Mus musculus Bin2 (Bridging integrator 2)

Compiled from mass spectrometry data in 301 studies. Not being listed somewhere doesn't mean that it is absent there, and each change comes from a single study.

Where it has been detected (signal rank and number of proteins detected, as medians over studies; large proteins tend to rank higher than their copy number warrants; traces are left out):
natural killer cells [rank 180 of 4600 (1 study)]
microglia [rank 210 of 6000 (9 studies, middle half 190 to 350)]
blood basophils [rank 170 of 3700 (1 study)]
naive CD8+ T cells [rank 210 of 4700 (2 studies, 180 to 240)]
induced regulatory T cells [rank 200 of 3800 (1 study)]
bone marrow inflammatory monocytes [rank 280 of 6700 (1 study)]
spleen T cells [rank 220 of 3300 (1 study)]
bone marrow monocytes [rank 280 of 4100 (1 study)]
splenic red pulp macrophages [rank 360 of 6400 (1 study)]
peritoneal exudate cells [rank 330 of 4700 (1 study)]
cultured microglia [rank 420 of 7000 (1 study)]
naive CD4+ T cells [rank 310 of 3500 (4 studies, 240 to 360)]
leukemia stem cells [rank 420 of 6100 (2 studies, 230 to 620)]
CD4+ T cells [rank 430 of 6100 (9 studies, middle half 330 to 440)]
spinal cord macrophages [rank 510 of 8400 (1 study)]
femur [rank 480 of 6200 (1 study)]
activated splenocytes [rank 450 of 5000 (1 study)]
forearm bone [rank 510 of 6400 (1 study)]
dorsal root ganglion macrophages [rank 280 of 1900 (1 study)]
splenic CD4+ T cells [rank 270 of 1700 (1 study)]
spleen [rank 510 of 6100 (13 studies, middle half 320 to 580)]
T cells [rank 470 of 5100 (4 studies, 260 to 970)]
lung neutrophils [rank 420 of 4000 (2 studies, 350 to 500)]
mast cells [rank 560 of 6600 (1 study)]
Hoxb8-FL cells [rank 360 of 2600 (1 study)]
pelvis [rank 560 of 6100 (1 study)]
peritoneal macrophages [rank 600 of 6800 (1 study)]
preMegE bone marrow progenitors [rank 490 of 4200 (1 study)]
blood progenitor cells [rank 690 of 8300 (1 study)]
myeloid-derived suppressor cells [rank 140 of 340 (1 study)]
hematopoietic stem cells [rank 300 of 1500 (3 studies, 180 to 370)]
lymph node T cells [rank 660 of 7000 (1 study)]
AML cells [rank 610 of 5600 (1 study)]
lineage-negative bone marrow cells [rank 540 of 4000 (1 study)]
CD8+ T cells [rank 690 of 6500 (15 studies, middle half 470 to 810)]
BMA3.1A7 cells [rank 650 of 5500 (1 study)]
bone marrow neutrophils [rank 540 of 3700 (4 studies, 350 to 1200)]
inhibitory forebrain neurons [rank 560 of 3800 (1 study)]
alveolar macrophages [rank 580 of 4000 (1 study)]
Hoxb8-derived neutrophils [rank 580 of 3900 (1 study)]
Th2 cells [rank 790 of 7200 (2 studies, 680 to 910)]
blood myeloid cells [rank 740 of 6000 (1 study)]
BV-2 cells [rank 800 of 6000 (5 studies, 670 to 1400)]
MutuDC cells [rank 840 of 6400 (1 study)]
B cells [rank 830 of 6000 (3 studies, 630 to 1200)]
activated CD4+ T cells [rank 740 of 4600 (2 studies, 590 to 880)]
γδT17 cells [rank 850 of 6100 (1 study)]
kidney abscess (Mus musculus with Staphylococcus aureus) [rank 510 of 2100 (1 study)]
cortical GFP-negative cells [rank 730 of 3900 (2 studies, 610 to 850)]
J774A.1 cells [rank 900 of 5900 (1 study)]
T-cell blasts [rank 750 of 4100 (1 study)]
bone marrow-derived dendritic cells [rank 630 of 2900 (2 studies, 620 to 650)]
monocytic MDSCs [rank 520 of 1900 (1 study)]
thymus [rank 1100 of 7800 (3 studies, 510 to 1700)]
cytotoxic T cells [rank 990 of 6600 (5 studies, 910 to 1200)]
activated B cells [rank 1100 of 7800 (2 studies, 970 to 1200)]
MH22a cells [rank 1000 of 6300 (1 study)]
bone marrow-derived dendritic cells (Mus musculus with Murine coronavirus) [rank 670 of 2600 (1 study)]
synovial fluid [rank 590 of 2000 (1 study)]
peritoneal mast cells [rank 910 of 4700 (1 study)]
spleen B cells [rank 1000 of 5900 (2 studies, 1000 to 1100)]
immortalized macrophages [rank 800 of 3400 (2 studies, 580 to 1000)]
bone marrow [rank 910 of 4400 (4 studies, 710 to 1500)]
calvaria [rank 920 of 4600 (1 study)]
Hoxb8-derived macrophages [rank 910 of 4300 (1 study)]
marginal zone B cells [rank 1000 of 4900 (1 study)]
splenic marginal zone B cells [rank 1000 of 4900 (1 study)]
macrophages [rank 1100 of 5500 (2 studies, 980 to 1200)]
activated T cells [rank 720 of 2300 (1 study)]
late 1-cell embryo [rank 1100 of 5200 (2 studies, 1000 to 1200)]
MII oocytes [rank 1100 of 5200 (3 studies, 960 to 1300)]
Hoxb8 progenitor cells [rank 1100 of 4800 (1 study)]
LSK hematopoietic stem and progenitor cells [rank 600 of 1500 (1 study)]
late 2-cell embryo [rank 1100 of 5200 (2 studies, 1000 to 1200)]
immortalized bone marrow-derived macrophages [rank 1000 of 4400 (5 studies, 420 to 1300)]
full-grown oocytes [rank 890 of 3200 (2 studies, 790 to 990)]
blood plasma [rank 500 of 960 (1 study)]
4-cell embryo [rank 970 of 3600 (2 studies, 850 to 1100)]
fetal liver HSPCs [rank 1000 of 3800 (1 study)]
1-cell embryo [rank 830 of 2500 (1 study)]
forebrain [rank 1400 of 7600 (1 study)]
abscess interface (Mus musculus with Staphylococcus aureus) [rank 800 of 2200 (1 study)]
RAW264.7 cells [rank 1300 of 5100 (4 studies, 720 to 1600)]
preosteoclasts [rank 1400 of 5600 (1 study)]
RAW264.7 cells (Mus musculus with Streptococcus suis) [rank 980 of 2800 (1 study)]
preCFU-E bone marrow progenitors [rank 1300 of 4400 (1 study)]
8-cell embryo [rank 1200 of 3900 (2 studies, 1100 to 1300)]
bone marrow-derived macrophages [rank 1300 of 4300 (12 studies, middle half 1000 to 1600)]
morula [rank 1300 of 4300 (2 studies, 1200 to 1400)]
right atrium [rank 1500 of 5500 (1 study)]
2-cell embryo [rank 970 of 2200 (1 study)]
Th17 cells [rank 1500 of 4600 (2 studies, 1100 to 1800)]
hematopoietic progenitor cells [rank 1800 of 6600 (1 study)]
round spermatids [rank 1700 of 6100 (2 studies, 1600 to 1800)]
Ba/F3 cells [rank 1500 of 4900 (3 studies, 570 to 1500)]
spermatogonia [rank 1700 of 5900 (2 studies, 1600 to 1800)]
oocytes and preimplantation embryos [rank 1200 of 2600 (1 study)]
oocytes [rank 1400 of 3600 (4 studies, 580 to 1600)]
reticulocytes [rank 1200 of 2500 (1 study)]
lung tumor [rank 1900 of 5500 (1 study)]
mini-oocytes [rank 2000 of 6000 (1 study)]
cortex [rank 2200 of 6700 (1 study)]
lung [rank 2100 of 5800 (17 studies, middle half 1200 to 2500)]
blastocyst [rank 1900 of 4400 (3 studies, 1700 to 1900)]
striatum [rank 2500 of 7800 (3 studies, 830 to 4500)]
pancreas [rank 2700 of 7900 (1 study)]
testis [rank 2600 of 7200 (6 studies, 1000 to 4100)]
visceral adipose tissue [rank 2900 of 8700 (1 study)]
right ventricle [rank 1900 of 3600 (2 studies, 1300 to 2400)]
bone marrow-derived macrophages (Mus musculus with Mycobacterium avium) [rank 1500 of 2100 (1 study)]
gonadal white adipocytes [rank 2700 of 7600 (1 study)]
diaphragm [rank 2500 of 6100 (1 study)]
epididymal white adipose tissue [rank 2400 of 5500 (2 studies, 2200 to 2500)]
heart [rank 2200 of 4700 (9 studies, middle half 1600 to 3000)]
left ventricle [rank 2300 of 4900 (1 study)]
left atrium [rank 2500 of 5500 (1 study)]
spermatocytes [rank 2900 of 7000 (1 study)]
IMG microglial cells [rank 3100 of 7700 (2 studies, 2400 to 3700)]
hippocampus [rank 2900 of 6700 (4 studies, 610 to 4400)]
brain [rank 3500 of 8900 (4 studies, 400 to 5900)]
subcutaneous adipose tissue [rank 3000 of 6200 (2 studies, 2100 to 3900)]
liver [rank 3100 of 6000 (32 studies, middle half 2300 to 3800)]
intestine [rank 3500 of 7600 (3 studies, 1800 to 3600)]
small intestine [rank 3400 of 6900 (1 study)]
CGR8 cells [rank 3200 of 6000 (1 study)]
NIH-3T3 cells [rank 3100 of 5700 (1 study)]
midbrain [rank 2900 of 5100 (1 study)]
kidney [rank 3800 of 8200 (2 studies, 3100 to 4400)]
embryonic stem cells [rank 3300 of 5900 (12 studies, middle half 2900 to 3800)]
cerebral cortex [rank 3600 of 7000 (3 studies, 540 to 3700)]
thoracic aorta [rank 3800 of 7900 (1 study)]
sublingual gland [rank 2700 of 3900 (1 study)]
heart left ventricle [rank 3100 of 5100 (1 study)]
liver sinusoidal endothelial cells [rank 3500 of 6500 (1 study)]
intestinal crypts [rank 2800 of 4100 (1 study)]
N9 microglia [rank 3700 of 6300 (1 study)]
brain endothelial cells [rank 3300 of 4900 (2 studies, 2900 to 3700)]
brown adipose tissue [rank 4200 of 7900 (1 study)]
ML-1 cells [rank 4000 of 7100 (1 study)]
colon [rank 4500 of 8800 (3 studies, 2800 to 6900)]
neuroblastoma tumor [rank 4400 of 8200 (2 studies, 4000 to 4700)]
skeletal muscle [rank 4000 of 6600 (2 studies, 2200 to 5700)]
spinal cord [rank 4200 of 6900 (1 study)]
thalamus [rank 4800 of 8800 (1 study)]
ileum [rank 4100 of 6100 (1 study)]
E0771 cells [rank 4100 of 6000 (1 study)]
kidney glomerulus [rank 5500 of 8800 (1 study)]
somites [rank 5400 of 7800 (1 study)]
glomeruli [rank 6600 of 9700 (1 study)]

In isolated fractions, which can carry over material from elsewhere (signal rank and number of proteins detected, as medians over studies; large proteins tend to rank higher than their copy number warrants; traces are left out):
bone marrow neutrophils, neutrophil extracellular traps [rank 250 of 4600 (1 study)]
bone marrow neutrophils, neutrophil extracellular traps (Mus musculus with SFTS virus) [rank 330 of 4200 (1 study)]
blood serum, depleted of abundant proteins [rank 280 of 1700 (2 studies, 210 to 350)]
bone marrow, cytoplasm [rank 650 of 7300 (1 study)]
T-cell blasts, T-cell immunological synaptosomes [rank 470 of 3300 (1 study)]
striatum, synaptosomes [rank 740 of 7800 (1 study)]
blood plasma, extracellular vesicles [rank 360 of 1700 (2 studies, 300 to 420)]
lung, nuclear extract [rank 770 of 7400 (1 study)]
T-cell blasts, exosomes [rank 580 of 3100 (1 study)]
MH-S cells, extracellular vesicles [rank 730 of 4300 (1 study)]
bone marrow, membranes [rank 1000 of 8500 (1 study)]
liver, mitochondria [rank 510 of 2000 (1 study)]
bone marrow-derived dendritic cells, phagosomes [rank 620 of 2300 (1 study)]
induced regulatory T cells, cell surface [rank 650 of 2400 (1 study)]
brain microvessels, microvascular fragments [rank 1500 of 9100 (1 study)]
gonadal white adipocytes, culture medium [rank 1700 of 6900 (1 study)]

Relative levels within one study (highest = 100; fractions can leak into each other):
spleen 100, kidney 19, lung 14, telencephalon 14, down to heart 10
lung 100, spleen 68, thymus 40
microglia 100, cultured microglia 79, BV-2 cells 19
spleen 100, bone marrow 56, lung 27, liver 25, down to gonadal adipose tissue 11

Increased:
high-fat diet vs normal chow diet, in aorta arch of adult male Ldlr-/- mice: quantified only in High-fat diet (n=5)
rapamycin vs no rapamycin, both with anti-IgM + anti-CD40 + IL-4, in primary B cells from mouse lymph nodes, activated in culture: 1.5-fold (n=3)
leukemia with heterozygous mutant IL7R vs control pro/pre-B cells, in sorted CD45-intermediate B220-intermediate IgM-negative pro- and pre-B cell precursors from bone marrow of mice: 1.6-fold (n=3)
4 weeks vs 1 week of age, in brain of C57BL/6J mice: 1.8-fold (n=9)
lysolecithin lesion at 7 dpi vs no injection, in corpus callosum of mice: 5.4-fold (n=4)
lysolecithin lesion at 14 dpi vs no injection, in corpus callosum of mice: 5.8-fold (n=5)
Usp30 knockout vs wild type, IL-2 maintained, in in vitro activated cytotoxic T lymphocytes from mouse, maintained in IL-2: 1.7-fold (n=4)
Usp30 knockout vs wild type, both restimulated with anti-CD3 for 4.5 h, in in vitro activated cytotoxic T lymphocytes from mouse, maintained in IL-2: 1.6-fold (n=4)
Usp30 knockout vs wild type, both restimulated with anti-CD3 for 4.5 h plus cycloheximide, in in vitro activated cytotoxic T lymphocytes from mouse, maintained in IL-2: 1.6-fold (n=4)
treated vs untreated, in distal colon of mice: 3.3-fold (n=8)
Lsd1 knockout vs wild type, in mouse CCE embryonic stem cells: 1.4-fold (n=4)
4 weeks high-fat diet then 4 weeks chow vs 8 weeks regular chow, in epididymal visceral white adipose tissue of mice: 4.7-fold (n=5)
medium from Atg7 knockout adipocytes vs medium from wild type adipocytes, both on high-fat diet, in medium conditioned for 24 h by gonadal white adipose tissue adipocytes from high-fat-diet-fed mice: 1.9-fold (n=4)
day 4 neutrophils vs day 0 progenitors, control cells, in neutrophils differentiated from mouse Hoxb8 cells for 4 days vs mouse Hoxb8 cell-derived progenitors, before differentiation: 2.1-fold (n=3)
interleukin-4 (24 h) vs untreated, in Kdm5b knockout cells, in immortalized adult-derived mouse microglial (IMG) cells: 1.5-fold (n=3)
liver-specific Uox knockout vs control, in kidney of mice with hepatocyte-specific Uox deletion and control mice: 1.7-fold (n=6)
SEKI melanoma xenograft cachexia vs tumour-free controls, females, in liver of BALB/c nude mice: 1.5-fold (n=2)
SEKI melanoma xenograft cachexia vs tumour-free controls, males, in liver of BALB/c nude mice: 1.3-fold (n=2)
CDAHFD vs regular chow, in liver of mice: 1.7-fold (n=6)
CCl4 vs olive oil control, in liver of male C57BL/6 mice: 1.4-fold (n=3)
advanced NASH (fibrotic) vs normal, in liver of mice: 3.2-fold (n=8)
hepatocyte-specific Atg7 knockout vs control, in cytoplasmic fraction of livers from 3-month-old C57BL/6 mice: 3.4-fold
C26 tumour-bearing cachexia vs PBS control, both vehicle-treated, in liver of adult male CD2F1 mice: 2.2-fold (n=4)
fast food-mimicking diet vs low-fat diet, both at 22 °C for 24 weeks, in liver of adult male mice: 1.5-fold (n=6)
high-fat diet vs normal chow diet, in liver of mice: 1.6-fold (n=8)
monocytic MDSC vs TAM, in purified monocytic myeloid-derived suppressor cells differentiated ex vivo from bone marrow of C57BL/6 mice vs ex vivo differentiated bone marrow-derived myeloid cells of C57BL/6 mice cultured in B16F0-MCSF conditioned medium: 3.2-fold (n=3)
postnatal day 5 vs day 2, in oocytes isolated from mouse ovaries: 2-fold (n=6)
treated vs untreated, in proximal colon of mice: 3.3-fold (n=8)
Pkp2 conditional knockout vs control, in right ventricle of mice: 1.6-fold (n=5)
imiquimod with vehicle gel vs vehicle gel only, in back skin of adult mice: 3.6-fold (n=6)
4 weeks vs 1 week of age, in spleen of C57BL/6J mice: 2-fold (n=10)

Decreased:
LPS + IL-4 stimulation vs naive, in primary B cells from mouse lymph nodes, activated in culture: 1.6-fold (n=3)
activated vs naive, in primary B cells from mouse lymph nodes: 2.3-fold (n=3)
LPS and IL-4 (24 h) vs naive, in CD19+ B cells sorted from lymph nodes of adult C57BL/6 mice: 1.8-fold (n=3)
TLR9 ligand added vs none, in wild-type B cells stimulated with anti-IgM and anti-CD40, in splenic CD23+ B cells from mice, purified and stimulated in vitro: 1.3-fold (n=4)
anti-CD40 (40 h) vs naive, in B cells purified from lymph nodes of adult C57BL/6 mice: 1.6-fold (n=3)
anti-CD40 + IL-4 (40 h) vs naive, in B cells purified from lymph nodes of adult C57BL/6 mice: 2.2-fold (n=3)
anti-IgM (40 h) vs naive, in B cells purified from lymph nodes of adult C57BL/6 mice: 2.7-fold (n=3)
anti-IgM + anti-CD40 (40 h) vs naive, in B cells purified from lymph nodes of adult C57BL/6 mice: 3.6-fold (n=3); this study has 2 more such comparisons
blastocyst vs full-grown oocyte, in blastocysts from C57BL/6J female x PWK/PhJ male mice, cultured in vitro from 8-cell embryos vs full-grown oocytes of C57BL/6J female mice: 1.9-fold (n=2)
methyl beta-cyclodextrin (6 h) vs vehicle, in membrane fraction of bone marrow cells from INR leukemic mice cultured ex vivo: 1.5-fold (n=3)
CD3/CD28 activation for 24 h vs non-stimulated, empty vector, in primary CD4+ T cells from mice transduced with an empty vector: 1.7-fold (n=4)
CD3/CD28 activation for 48 h vs non-stimulated, empty vector, in primary CD4+ T cells from mice transduced with an empty vector: 2.2-fold (n=4)
CD3/CD28 stimulation for 48 h vs not stimulated, Foxk1 knockout, in CD8+ T cells from wild-type mice: 3-fold (n=4)
48 h of epiblast-like cell induction vs untreated, in mouse embryonic stem cells (E14TG2a) differentiated towards epiblast-like cells: 1.7-fold (n=4)
72 h of epiblast-like cell induction vs untreated, in mouse embryonic stem cells (E14TG2a) differentiated towards epiblast-like cells: 3-fold (n=4)
serum/LIF steady state vs 2iL ground state, in mouse E14Tg2a embryonic stem cells: quantified only in 2iL ground state (n=3)
catalytic-mutant LSD1 (A540E/K662A) rescue vs Lsd1 knockout, in mouse CCE embryonic stem cells: 1.3-fold (n=4)
dTAG-V1 (24 h) vs DMSO, in ZFP143-FKBP knock-in E14 mouse embryonic stem cells: 2.6-fold (n=4)
48 h vs 0 h, in mouse embryonic stem cell-derived gastruloids: 2.3-fold (n=3)
72 h vs 0 h, in mouse embryonic stem cell-derived gastruloids: 2-fold (n=3)
96 h vs 0 h, in mouse embryonic stem cell-derived gastruloids: 2.8-fold (n=3)
120 h vs 0 h, in mouse embryonic stem cell-derived gastruloids: quantified only in 0 h (n=3)
Rbm20 P635L knock-in vs wild type, in NP-40 soluble fraction of left ventricles of 14-17 week old mice: 1.5-fold (n=6)
LPS (24 h) vs untreated, in immortalized mouse macrophages (wild type): 1.6-fold (n=3)
NPLC0393 vs no NPLC0393, both with CCl4, in liver of male C57BL/6 mice: 1.4-fold (n=3)
4 weeks vs 1 week of age, in liver of C57BL/6J mice: 2.2-fold (n=10)
tirapazamine-resistant subline (kept in 5 µM tirapazamine) vs parental line, in mouse MH22a hepatoma cells: 1.3-fold (n=3)
APP NL-G-F knock-in vs wild type, 12 months old, in CD11b-positive microglia isolated from cerebrum of mice: 2.1-fold (n=3)
4F mini-oocytes (day 21) vs in vivo fully grown oocytes, in oocyte-like cells (mini-oocytes) induced in culture from mouse embryonic stem cells vs fully grown oocytes collected from ovaries of mice: 2.9-fold (n=3)
8F mini-oocytes (day 21) vs in vivo fully grown oocytes, in oocyte-like cells (mini-oocytes) induced in culture from mouse embryonic stem cells vs fully grown oocytes collected from ovaries of mice: 4.3-fold (n=3)
24 h activation with anti-CD3/CD28 vs resting, young mice, in naive CD4+ T cells purified from spleens of mice: 1.9-fold (n=3)
postnatal day 21 vs day 15, in oocytes isolated from mouse ovaries: 1.5-fold (n=6)
cligosiban vs vehicle gel, both with imiquimod, in back skin of adult mice: 1.6-fold (n=6)
Mov10l1 conditional knockout vs littermate control, in testes of adult mice: 1.6-fold (n=5)
NHWD870 (4 mg/kg, 3 weeks) vs untreated, in testis of six-week-old male C57 mice: 1.5-fold (n=3)

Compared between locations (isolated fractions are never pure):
CD11b-high vs CD11b-low precursors, both from control mice, in Mus musculus bone marrow monocytes: 1.5-fold higher (n=4)
GFP-positive interneurons vs GFP-negative cells, both from sham mice, in Mus musculus: quantified only in Sham GFP- (n=6)
GFP-positive interneurons vs GFP-negative cells, both sham, in Mus musculus: quantified only in GFP- sham (n=6)
kidney vs brain, in Mus musculus: 1.7-fold lower (n=2)
abscess vs cortex, 4 days post infection, in Mus musculus: 4.7-fold higher (n=3)
lung vs liver, ZT7, in Mus musculus nuclear extract: 17-fold higher (n=3)
lung vs liver, ZT10, in Mus musculus nuclear extract: 13-fold higher (n=3)
sorted mast cells vs total peritoneal exudate cells, in Mus musculus: 2.4-fold lower (n=6)
preCFU-E vs preMegE, both wild type, in Mus musculus: 3.9-fold lower (n=3)
TIS vs parental cell lysate, in Mus musculus T-cell blasts: 2.6-fold higher (n=3)
exosomes vs parental cell lysate, in Mus musculus T-cell blasts: 1.9-fold higher (n=3)
TIS vs parental cell lysate, in Mus musculus T-cell blasts: 2.8-fold higher (n=3)
thymus vs spleen, in Mus musculus: 2-fold lower (n=3)

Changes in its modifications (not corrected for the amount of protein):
S380 phosphorylation (D3Z6Q9): etoposide (0.5 µM, 4 h) vs untreated, in mouse embryonic stem cells grown in SILAC medium: 2.4-fold lower (n=2)
S392 phosphorylation (D3Z6Q9): ruxolitinib and EPO vs EPO alone, wild-type JAK2, in mouse Ba/F3 pro-B cells expressing JAK2: 7-fold lower (n=4)
S392 phosphorylation (D3Z6Q9): 4OHT induction of cRAF-ErT2 (2 h) vs non-induced, both with DMSO, in Erk1-knockout, Erk2-null mouse embryonic stem cells expressing analogue-sensitive Erk2 Q103A and inducible cRAF-ErT2: 2.1-fold higher (n=3)
S392 phosphorylation (D3Z6Q9): pilocarpine-induced status epilepticus vs mock treatment, both 4 h after, diazepam given to both, in hippocampus of adult male C57BL/6N mice: 1.7-fold higher (n=4)
S392 phosphorylation (D3Z6Q9): pilocarpine-induced status epilepticus vs mock treatment, both 24 h after, diazepam given to both, in hippocampus of adult male C57BL/6N mice: 2.1-fold higher (n=4)
S408 phosphorylation (D3Z6Q9): JAK2 V617F vs wild-type JAK2, both untreated, in mouse Ba/F3 pro-B cells expressing JAK2: quantified only in WT untreated (n=4)
S430 phosphorylation (D3Z6Q9): JAK2 V617F vs wild-type JAK2, both untreated, in mouse Ba/F3 pro-B cells expressing JAK2: 1.6-fold higher (n=4)
S430 phosphorylation (D3Z6Q9): 72 h of epiblast-like cell induction vs untreated, in mouse embryonic stem cells (E14TG2a) differentiated towards epiblast-like cells: 3.2-fold lower (n=4)
S430 phosphorylation (D3Z6Q9): pilocarpine-induced status epilepticus vs mock treatment, both 24 h after, diazepam given to both, in hippocampus of adult male C57BL/6N mice: 1.5-fold higher (n=4)
S439 phosphorylation (D3Z6Q9): JAK2 V617F vs wild-type JAK2, both untreated, in mouse Ba/F3 pro-B cells expressing JAK2: 1.6-fold higher (n=4)
S463 phosphorylation (D3Z6Q9): EPO vs untreated, wild-type JAK2, in mouse Ba/F3 pro-B cells expressing JAK2: 2.2-fold lower (n=4)